# Peroxisomal long-chain fatty acid import protein 2 (PXA1) in Saccharomyces cerevisiae [P41909]

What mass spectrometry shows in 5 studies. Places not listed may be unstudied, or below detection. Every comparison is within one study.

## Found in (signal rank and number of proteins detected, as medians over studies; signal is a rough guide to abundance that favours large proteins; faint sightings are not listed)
- meiotic cells — rank 1300 of 2600 (1 study)

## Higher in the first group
- Sam37 S194E,S199E,T201E phosphomimetic mutant vs wild type, both at 37 °C, in mitochondria isolated from Saccharomyces cerevisiae YPH499 cells: 1.7x (n=4)

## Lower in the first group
- two-compartment scale-down system with glucose gradients vs single well-mixed chemostat, in glucose-limited chemostat cultures of Saccharomyces cerevisiae CEN.PK113-7D: 1.9x (n=18)
- 37 °C vs 23 °C in wild type, in mitochondria isolated from Saccharomyces cerevisiae YPH499 cells: 3.8x (n=4)

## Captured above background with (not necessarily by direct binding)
- Dhh1-TAP pull-down vs total extract, in TAP-tag purifications from Saccharomyces cerevisiae cells vs total protein extract of Saccharomyces cerevisiae cells: quantified only in Dhh1 pull-down (n=3)

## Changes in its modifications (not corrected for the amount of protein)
- S111 phosphorylation (P41909): rapamycin for 1 h vs untreated, in npr1 deletion cells, in Saccharomyces cerevisiae cells grown in synthetic dextrose complete medium: 3.9x higher (n=3)